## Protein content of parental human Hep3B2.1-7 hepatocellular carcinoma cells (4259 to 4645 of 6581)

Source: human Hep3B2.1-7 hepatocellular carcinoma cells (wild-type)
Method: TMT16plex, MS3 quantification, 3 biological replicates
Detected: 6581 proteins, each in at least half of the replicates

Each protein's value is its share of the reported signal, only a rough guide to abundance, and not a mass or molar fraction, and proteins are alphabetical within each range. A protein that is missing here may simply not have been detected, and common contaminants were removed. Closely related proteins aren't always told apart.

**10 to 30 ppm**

| Gene | Protein |
| --- | --- |
| AASS | Alpha-aminoadipic semialdehyde synthase, mitochondrial |
| ABCB6 | ATP-binding cassette sub-family B member 6 |
| ABCB8 | Mitochondrial potassium channel ATP-binding subunit |
| ABCD1 | ATP-binding cassette sub-family D member 1 |
| ABLIM3 | Actin-binding LIM protein 3 |
| ACAD11 | Acyl-CoA dehydrogenase family member 11 |
| ACAD8 | Isobutyryl-CoA dehydrogenase, mitochondrial |
| ACAP2 | Arf-GAP with coiled-coil, ANK repeat and PH domain-containing protein 2 |
| ACBD5 | Acyl-CoA-binding domain-containing protein 5 |
| ACSS2 | Acetyl-coenzyme A synthetase, cytoplasmic |
| ACTR6 | Actin-related protein 6 |
| AFAP1 | Actin filament-associated protein 1 |
| AFG2B | ATPase family gene 2 protein homolog B |
| AFTPH | Aftiphilin |
| AGFG2 | Arf-GAP domain and FG repeat-containing protein 2 |
| AGPAT5 | 1-acyl-sn-glycerol-3-phosphate acyltransferase epsilon |
| AHR | Aryl hydrocarbon receptor |
| AIDA | Axin interactor, dorsalization-associated protein |
| AJUBA | LIM domain-containing protein ajuba |
| AKT1 | RAC-alpha serine/threonine-protein kinase |
| ALAD | Delta-aminolevulinic acid dehydratase |
| ALDH1A2 | Retinal dehydrogenase 2 |
| ALDH3B1 | Aldehyde dehydrogenase family 3 member B1 |
| ALG9 | Alpha-1,2-mannosyltransferase ALG9 |
| AMDHD2 | N-acetylglucosamine-6-phosphate deacetylase |
| ANAPC2 | Anaphase-promoting complex subunit 2 |
| AP1G2 | AP-1 complex subunit gamma-like 2 |
| APPL2 | DCC-interacting protein 13-beta |
| ARFIP2 | Arfaptin-2 |
| ARHGAP5 | Rho GTPase-activating protein 5 |
| ARHGEF10L | Rho guanine nucleotide exchange factor 10-like protein |
| ARHGEF5 | Rho guanine nucleotide exchange factor 5 |
| ARIH2 | E3 ubiquitin-protein ligase ARIH2 |
| ARL3 | ADP-ribosylation factor-like protein 3 |
| ARMC10 | Armadillo repeat-containing protein 10 |
| ARMC9 | LisH domain-containing protein ARMC9 |
| ARPIN | Arpin |
| ARRB2 | Beta-arrestin-2 |
| ATAD3B | ATPase family AAA domain-containing protein 3B |
| ATE1 | Arginyl-tRNA--protein transferase 1 |
| ATP5F1E | ATP synthase F(1) complex subunit epsilon, mitochondrial |
| ATP6AP1 | V-type proton ATPase subunit S1 |
| ATP6V1G1 | V-type proton ATPase subunit G 1 |
| AVEN | Cell death regulator Aven |
| BACH1 | Transcription regulator protein BACH1 |
| BAD | Bcl2-associated agonist of cell death |
| BCR | Breakpoint cluster region protein |
| BDH2 | Dehydrogenase/reductase SDR family member 6 |
| BOD1 | Biorientation of chromosomes in cell division protein 1 |
| BRD1 | Bromodomain-containing protein 1 |
| BRI3BP | BRI3-binding protein |
| BSDC1 | BSD domain-containing protein 1 |
| C11orf54 | Ester hydrolase C11orf54 |
| C2orf49 | Ashwin |
| CAAP1 | Caspase activity and apoptosis inhibitor 1 |
| CALCOCO2 | Calcium-binding and coiled-coil domain-containing protein 2 |
| CAPN7 | Calpain-7 |
| CARD19 | Caspase recruitment domain-containing protein 19 |
| CASP6 | Caspase-6 |
| CBL | E3 ubiquitin-protein ligase CBL |
| CCNB2 | G2/mitotic-specific cyclin-B2 |
| CCNT1 | Cyclin-T1 |
| CD63 | CD63 antigen |
| CD99 | CD99 antigen |
| CDA | Cytidine deaminase |
| CDC42BPA | Serine/threonine-protein kinase MRCK alpha |
| CDCA7L | Cell division cycle-associated 7-like protein |
| CEACAM1 | Cell adhesion molecule CEACAM1 |
| CENPB | Major centromere autoantigen B |
| CENPC | Centromere protein C |
| CHD7 | Chromodomain-helicase-DNA-binding protein 7 |
| CISD1 | CDGSH iron-sulfur domain-containing protein 1 |
| CKAP2 | Cytoskeleton-associated protein 2 |
| CLASRP | CLK4-associating serine/arginine rich protein |
| CLCN7 | H(+)/Cl(-) exchange transporter 7 |
| CLIC3 | Chloride intracellular channel protein 3 |
| CNOT7 | CCR4-NOT transcription complex subunit 7 |
| COG5 | Conserved oligomeric Golgi complex subunit 5 |
| COG6 | Conserved oligomeric Golgi complex subunit 6 |
| COL5A1 | Collagen alpha-1(V) chain |
| COMMD2 | COMM domain-containing protein 2 |
| COQ5 | 2-methoxy-6-polyprenyl-1,4-benzoquinol methylase, mitochondrial |
| COX16 | Cytochrome c oxidase assembly protein COX16 homolog, mitochondrial |
| CPNE8 | Copine-8 |
| CREBBP | CREB-binding protein |
| CRELD1 | Protein disulfide isomerase CRELD1 |
| CRLF3 | Cytokine receptor-like factor 3 |
| CTSS | Cathepsin S |
| CTTNBP2NL | CTTNBP2 N-terminal-like protein |
| CUL7 | Cullin-7 |
| CUX1 | Homeobox protein cut-like 1 |
| CYLD | Ubiquitin carboxyl-terminal hydrolase CYLD |
| DCBLD1 | Discoidin, CUB and LCCL domain-containing protein 1 |
| DCP2 | m7GpppN-mRNA hydrolase |
| DDX59 | Probable ATP-dependent RNA helicase DDX59 |
| DEGS1 | Sphingolipid delta(4)-desaturase DES1 |
| DENND4A | C-myc promoter-binding protein |
| DERL1 | Derlin-1 |
| DHX33 | ATP-dependent RNA helicase DHX33 |
| DHX34 | Probable ATP-dependent RNA helicase DHX34 |
| DIAPH3 | Protein diaphanous homolog 3 |
| DIS3L2 | DIS3-like exonuclease 2 |
| DMAC2 | Distal membrane-arm assembly complex protein 2 |
| DNAJB2 | DnaJ homolog subfamily B member 2 |
| DNAJC16 | DnaJ homolog subfamily C member 16 |
| DNAJC21 | DnaJ homolog subfamily C member 21 |
| DOCK1 | Dedicator of cytokinesis protein 1 |
| DOCK9 | Dedicator of cytokinesis protein 9 |
| DOHH | Deoxyhypusine hydroxylase |
| DPM3 | Dolichol-phosphate mannosyltransferase subunit 3 |
| DROSHA | Ribonuclease 3 |
| DYNLT3 | Dynein light chain Tctex-type 3 |
| ECD | Protein ecdysoneless homolog |
| EFNB1 | Ephrin-B1 |
| EIF1AD | Probable RNA-binding protein EIF1AD |
| EIPR1 | EARP and GARP complex-interacting protein 1 |
| EME1 | Structure-specific endonuclease subunit EME1 |
| ENSA | Alpha-endosulfine |
| EPN1 | Epsin-1 |
| ERCC5 | DNA excision repair protein ERCC-5 |
| ERGIC2 | Endoplasmic reticulum-Golgi intermediate compartment protein 2 |
| EXOC6B | Exocyst complex component 6B |
| EXOSC8 | Exosome complex component RRP43 |
| EZH2 | Histone-lysine N-methyltransferase EZH2 |
| F7 | Coagulation factor VII |
| F8A1 | 40-kDa huntingtin-associated protein |
| FADD | FAS-associated death domain protein |
| FADS1 | Acyl-CoA (8-3)-desaturase |
| FAM234A | Protein FAM234A |
| FAM83G | Protein FAM83G |
| FBXO21 | F-box only protein 21 |
| FECH | Ferrochelatase, mitochondrial |
| FGFR4 | Fibroblast growth factor receptor 4 |
| FMNL1 | Formin-like protein 1 |
| FNTB | Protein farnesyltransferase subunit beta |
| FOXA1 | Hepatocyte nuclear factor 3-alpha |
| FOXJ3 | Forkhead box protein J3 |
| FTL | Ferritin light chain |
| GABPB1 | GA-binding protein subunit beta-1 |
| GATD1 | Glutamine amidotransferase-like class 1 domain-containing protein 1 |
| GEMIN6 | Gem-associated protein 6 |
| GGA2 | ADP-ribosylation factor-binding protein GGA2 |
| GHDC | GH3 domain-containing protein |
| GIPC2 | PDZ domain-containing protein GIPC2 |
| GNG12 | Guanine nucleotide-binding protein G(I)/G(S)/G(O) subunit gamma-12 |
| GOLM1 | Golgi membrane protein 1 |
| GOLT1B | Vesicle transport protein GOT1B |
| GPC4 | Glypican-4 |
| GPX1 | Glutathione peroxidase 1 |
| GTF2B | Transcription initiation factor IIB |
| GTF2H2C | General transcription factor IIH subunit 2-like protein |
| GULP1 | PTB domain-containing engulfment adapter protein 1 |
| HDAC3 | Histone deacetylase 3 |
| HIC2 | Hypermethylated in cancer 2 protein |
| HLA-C | HLA class I histocompatibility antigen, C alpha chain |
| HPF1 | Histone PARylation factor 1 |
| HSD3B7 | 3 beta-hydroxysteroid dehydrogenase type 7 |
| HSPA2 | Heat shock-related 70 kDa protein 2 |
| HSPB8 | Heat shock protein beta-8 |
| IER3IP1 | Immediate early response 3-interacting protein 1 |
| IFRD1 | Interferon-related developmental regulator 1 |
| INPP5K | Inositol polyphosphate 5-phosphatase K |
| IRF3 | Interferon regulatory factor 3 |
| ISOC2 | Isochorismatase domain-containing protein 2 |
| ITGA7 | Integrin alpha-7 |
| ITGB3 | Integrin beta-3 |
| ITSN2 | Intersectin-2 |
| IVNS1ABP | Influenza virus NS1A-binding protein |
| KDM5A | Lysine-specific demethylase 5A |
| KDSR | 3-ketodihydrosphingosine reductase |
| KHDRBS3 | KH domain-containing, RNA-binding, signal transduction-associated protein 3 |
| KIAA1671 | Uncharacterized protein KIAA1671 |
| KIAA2013 | Uncharacterized protein KIAA2013 |
| KIRREL1 | Kin of IRRE-like protein 1 |
| KNL1 | Outer kinetochore KNL1 complex subunit KNL1 |
| LAMTOR2 | Ragulator complex protein LAMTOR2 |
| LDAH | Lipid droplet-associated hydrolase |
| LONP2 | Lon protease homolog 2, peroxisomal |
| LRRC20 | Leucine-rich repeat-containing protein 20 |
| LRRC8E | Volume-regulated anion channel subunit LRRC8E |
| LSM14B | Protein LSM14 homolog B |
| MAEA | E3 ubiquitin-protein transferase MAEA |
| MAN1A2 | Mannosyl-oligosaccharide 1,2-alpha-mannosidase IB |
| MANBAL | Protein MANBAL |
| MAPK13 | Mitogen-activated protein kinase 13 |
| MAPK9 | Mitogen-activated protein kinase 9 |
| MAPRE2 | Microtubule-associated protein RP/EB family member 2 |
| MBOAT7 | Membrane-bound acylglycerophosphatidylinositol O-acyltransferase MBOAT7 |
| MEAF6 | Chromatin modification-related protein MEAF6 |
| MED19 | Mediator of RNA polymerase II transcription subunit 19 |
| MED30 | Mediator of RNA polymerase II transcription subunit 30 |
| MED4 | Mediator of RNA polymerase II transcription subunit 4 |
| METTL5 | rRNA N(6)-adenosine-methyltransferase METTL5 |
| MFF | Mitochondrial fission factor |
| MICALL2 | MICAL-like protein 2 |
| MIDEAS | Mitotic deacetylase-associated SANT domain protein |
| MLPH | Melanophilin |
| MORF4L2 | Mortality factor 4-like protein 2 |
| MOSPD2 | Motile sperm domain-containing protein 2 |
| MRPS11 | Small ribosomal subunit protein uS11m |
| MRTFA | Myocardin-related transcription factor A |
| MTFP1 | Mitochondrial fission process protein 1 |
| MTG2 | Mitochondrial ribosome-associated GTPase 2 |
| MTMR1 | Phosphatidylinositol-3-phosphate phosphatase MTMR1 |
| MTMR6 | Phosphatidylinositol-3,5-bisphosphate 3-phosphatase MTMR6 |
| MUS81 | Structure-specific endonuclease subunit MUS81 |
| MYCBP2 | E3 ubiquitin-protein ligase MYCBP2 |
| MYO5A | Unconventional myosin-Va |
| MYO5C | Unconventional myosin-Vc |
| NACC1 | Nucleus accumbens-associated protein 1 |
| NADSYN1 | Glutamine-dependent NAD(+) synthetase |
| NDEL1 | Nuclear distribution protein nudE-like 1 |
| NDUFA12 | NADH dehydrogenase [ubiquinone] 1 alpha subcomplex subunit 12 |
| NDUFAF3 | NADH dehydrogenase [ubiquinone] 1 alpha subcomplex assembly factor 3 |
| NID2 | Nidogen-2 |
| NIT1 | Deaminated glutathione amidase |
| NLRX1 | NLR family member X1 |
| NME6 | Nucleoside diphosphate kinase 6 |
| NR3C1 | Glucocorticoid receptor |
| NRBF2 | Nuclear receptor-binding factor 2 |
| NSRP1 | Nuclear speckle splicing regulatory protein 1 |
| NT5DC3 | 5'-nucleotidase domain-containing protein 3 |
| NUB1 | NEDD8 ultimate buster 1 |
| OGFOD3 | 2-oxoglutarate and iron-dependent oxygenase domain-containing protein 3 |
| OPA3 | Optic atrophy 3 protein |
| OSTF1 | Osteoclast-stimulating factor 1 |
| OVCA2 | Esterase OVCA2 |
| PAIP2 | Polyadenylate-binding protein-interacting protein 2 |
| PARP12 | Protein mono-ADP-ribosyltransferase PARP12 |
| PARP14 | Protein mono-ADP-ribosyltransferase PARP14 |
| PCBD2 | Pterin-4-alpha-carbinolamine dehydratase 2 |
| PDE4DIP | Myomegalin |
| PDF | Peptide deformylase, mitochondrial |
| PDIA2 | Protein disulfide-isomerase A2 |
| PHF10 | PHD finger protein 10 |
| PIP5K1A | Phosphatidylinositol 4-phosphate 5-kinase type-1 alpha |
| PJA2 | E3 ubiquitin-protein ligase Praja-2 |
| PLA2G15 | Lysosomal phospholipase A and acyltransferase |
| PLAU | Urokinase-type plasminogen activator |
| POGK | Pogo transposable element with KRAB domain |
| POLR3B | DNA-directed RNA polymerase III subunit RPC2 |
| POLR3D | DNA-directed RNA polymerase III subunit RPC4 |
| POMP | Proteasome maturation protein |
| PPP1R11 | E3 ubiquitin-protein ligase PPP1R11 |
| PPP1R9A | Neurabin-1 |
| PPP3CB | Serine/threonine-protein phosphatase 2B catalytic subunit beta isoform |
| PPP6R1 | Serine/threonine-protein phosphatase 6 regulatory subunit 1 |
| PRMT9 | Protein arginine N-methyltransferase 9 |
| PRR11 | Proline-rich protein 11 |
| PTDSS2 | Phosphatidylserine synthase 2 |
| PTP4A1 | Protein tyrosine phosphatase type IVA 1 |
| PTPN14 | Tyrosine-protein phosphatase non-receptor type 14 |
| PTPN6 | Tyrosine-protein phosphatase non-receptor type 6 |
| PTPN9 | Tyrosine-protein phosphatase non-receptor type 9 |
| PTPRG | Receptor-type tyrosine-protein phosphatase gamma |
| QPCTL | Glutaminyl-peptide cyclotransferase-like protein |
| QSER1 | Glutamine and serine-rich protein 1 |
| RAB12 | Ras-related protein Rab-12 |
| RAB3B | Ras-related protein Rab-3B |
| RAB43 | Ras-related protein Rab-43 |
| RAB5B | Ras-related protein Rab-5B |
| RAB9A | Ras-related protein Rab-9A |
| RABGAP1L | Rab GTPase-activating protein 1-like |
| RAI1 | Retinoic acid-induced protein 1 |
| RALGAPA2 | Ral GTPase-activating protein subunit alpha-2 |
| RAP1A | Ras-related protein Rap-1A |
| RAP2C | Ras-related protein Rap-2c |
| RAPGEF6 | Rap guanine nucleotide exchange factor 6 |
| RBBP9 | Serine hydrolase RBBP9 |
| RCOR1 | REST corepressor 1 |
| RCOR3 | REST corepressor 3 |
| RDH10 | Retinol dehydrogenase 10 |
| RDH14 | Retinol dehydrogenase 14 |
| RELCH | RAB11-binding protein RELCH |
| RFT1 | Man(5)GlcNAc(2)-PP-dolichol translocation protein RFT1 |
| RHBDF2 | Inactive rhomboid protein 2 |
| RIOK1 | Serine/threonine-protein kinase RIO1 |
| RIOK3 | Serine/threonine-protein kinase RIO3 |
| RPS6KA4 | Ribosomal protein S6 kinase alpha-4 |
| RPS6KB2 | Ribosomal protein S6 kinase beta-2 |
| RSL24D1 | Probable ribosome biogenesis protein RLP24 |
| RUNX2 | Runt-related transcription factor 2 |
| SAAL1 | Protein SAAL1 |
| SACS | Sacsin |
| SBF1 | Myotubularin-related protein 5 |
| SBNO1 | Protein strawberry notch homolog 1 |
| SCAMP1 | Secretory carrier-associated membrane protein 1 |
| SCD | Stearoyl-CoA desaturase |
| SDE2 | Splicing regulator SDE2 |
| SELENOS | Selenoprotein S |
| SEPTIN5 | Septin-5 |
| SEPTIN6 | Septin-6 |
| SFRP1 | Secreted frizzled-related protein 1 |
| SFT2D3 | Vesicle transport protein SFT2C |
| SGPP1 | Sphingosine-1-phosphate phosphatase 1 |
| SGTB | Small glutamine-rich tetratricopeptide repeat-containing protein beta |
| SH3BGRL2 | SH3 domain-binding glutamic acid-rich-like protein 2 |
| SH3D19 | SH3 domain-containing protein 19 |
| SHOC2 | Leucine-rich repeat protein SHOC-2 |
| SIGLEC15 | Sialic acid-binding Ig-like lectin 15 |
| SIGMAR1 | Sigma non-opioid intracellular receptor 1 |
| SIRPA | Tyrosine-protein phosphatase non-receptor type substrate 1 |
| SIRT1 | NAD-dependent protein deacetylase sirtuin-1 |
| SKP2 | S-phase kinase-associated protein 2 |
| SLC12A4 | Solute carrier family 12 member 4 |
| SLC17A5 | Sialin |
| SLC2A1 | Solute carrier family 2, facilitated glucose transporter member 1 |
| SLC35E1 | Solute carrier family 35 member E1 |
| SLC44A1 | Choline transporter-like protein 1 |
| SMAP2 | Stromal membrane-associated protein 2 |
| SMARCA2 | SWI/SNF-related matrix-associated actin-dependent regulator of chromatin subfamily A member 2 |
| SMG9 | Nonsense-mediated mRNA decay factor SMG9 |
| SMYD5 | Protein-lysine N-trimethyltransferase SMYD5 |
| SNX8 | Sorting nexin-8 |
| SPART | Spartin |
| SPG21 | Maspardin |
| SPG7 | Mitochondrial inner membrane m-AAA protease component paraplegin |
| SPPL2A | Signal peptide peptidase-like 2A |
| SPTLC2 | Serine palmitoyltransferase 2 |
| SRBD1 | S1 RNA-binding domain-containing protein 1 |
| STARD13 | StAR-related lipid transfer protein 13 |
| STARD7 | StAR-related lipid transfer protein 7, mitochondrial |
| STC2 | Stanniocalcin-2 |
| STEEP1 | STING ER exit protein |
| STIM2 | Stromal interaction molecule 2 |
| STX12 | Syntaxin-12 |
| STX8 | Syntaxin-8 |
| STXBP4 | Syntaxin-binding protein 4 |
| SVIP | Small VCP/p97-interacting protein |
| SYF2 | Pre-mRNA-splicing factor SYF2 |
| SYNGR2 | Synaptogyrin-2 |
| SYPL1 | Synaptophysin-like protein 1 |
| SZRD1 | SUZ RNA-binding domain-containing |
| TAF1 | Transcription initiation factor TFIID subunit 1 |
| TAF4 | Transcription initiation factor TFIID subunit 4 |
| TAMM41 | Phosphatidate cytidylyltransferase, mitochondrial |
| TASOR2 | Protein TASOR 2 |
| TBC1D10A | TBC1 domain family member 10A |
| TBC1D17 | TBC1 domain family member 17 |
| TBCC | Tubulin-specific chaperone C |
| THAP11 | THAP domain-containing protein 11 |
| THNSL1 | Threonine synthase-like 1 |
| TIMELESS | Protein timeless homolog |
| TJAP1 | Tight junction-associated protein 1 |
| TM9SF1 | Transmembrane 9 superfamily member 1 |
| TMED3 | Transmembrane emp24 domain-containing protein 3 |
| TMEM132A | Transmembrane protein 132A |
| TMEM161A | Transmembrane protein 161A |
| TMEM201 | Transmembrane protein 201 |
| TMEM263 | Transmembrane protein 263 |
| TMEM41B | Transmembrane protein 41B |
| TMX4 | Thioredoxin-related transmembrane protein 4 |
| TONSL | Tonsoku-like protein |
| TRIM27 | Zinc finger protein RFP |
| TRIM58 | E3 ubiquitin-protein ligase TRIM58 |
| TRUB2 | Pseudouridylate synthase TRUB2, mitochondrial |
| TTC17 | Tetratricopeptide repeat protein 17 |
| TTC5 | Tetratricopeptide repeat protein 5 |
| TXN2 | Thioredoxin, mitochondrial |
| TYK2 | Non-receptor tyrosine-protein kinase TYK2 |
| UBE2E1 | Ubiquitin-conjugating enzyme E2 E1 |
| UBE2R2 | Ubiquitin-conjugating enzyme E2 R2 |
| UBP1 | Upstream-binding protein 1 |
| UPF3B | Regulator of nonsense transcripts 3B |
| USP42 | Ubiquitin carboxyl-terminal hydrolase 42 |
| USP48 | Ubiquitin carboxyl-terminal hydrolase 48 |
| VAMP7 | Vesicle-associated membrane protein 7 |
| VEZT | Vezatin |
| VIPAS39 | Spermatogenesis-defective protein 39 homolog |
| VPS13A | Intermembrane lipid transfer protein VPS13A |
| VPS26B | Vacuolar protein sorting-associated protein 26B |
| VPS33B | Vacuolar protein sorting-associated protein 33B |
| VPS36 | Vacuolar protein-sorting-associated protein 36 |
| VPS37A | Vacuolar protein sorting-associated protein 37A |
| VPS37B | Vacuolar protein sorting-associated protein 37B |
| VPS41 | Vacuolar protein sorting-associated protein 41 homolog |
| WARS2 | Tryptophan--tRNA ligase, mitochondrial |
| WDR91 | WD repeat-containing protein 91 |
| WNK2 | Serine/threonine-protein kinase WNK2 |
| WWTR1 | WW domain-containing transcription regulator protein 1 |
| YEATS4 | YEATS domain-containing protein 4 |
| YPEL5 | Protein yippee-like 5 |
| ZFP36L2 | mRNA decay activator protein ZFP36L2 |
| ZMYND11 | Zinc finger MYND domain-containing protein 11 |
| ZNF148 | Zinc finger protein 148 |
| ZNF516 | Zinc finger protein 516 |
| ZZEF1 | Zinc finger ZZ-type and EF-hand domain-containing protein 1 |